## Jon65Ai (Jonah 65Aii) in Drosophila melanogaster [Q9VRS8]

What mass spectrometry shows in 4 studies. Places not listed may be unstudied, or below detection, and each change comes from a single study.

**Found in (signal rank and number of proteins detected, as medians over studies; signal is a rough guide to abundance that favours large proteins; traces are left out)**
* midgut — no. 310 of 1400 (1 study)
* larva — no. 2100 of 5100 (2 studies, 1500 to 2600)
* prepupa — no. 4100 of 6900 (1 study)

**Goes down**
* P. entomophila infection (6 h) vs uninfected, in dissected guts of adult male Drosophila melanogaster: 2x (n=5)
* P. entomophila infection (16 h) vs uninfected, in dissected guts of adult male Drosophila melanogaster: 5.7x (n=5)
* P. entomophila infection (16 h) vs uninfected, in dissected guts of adult female Drosophila melanogaster: 11x (n=5)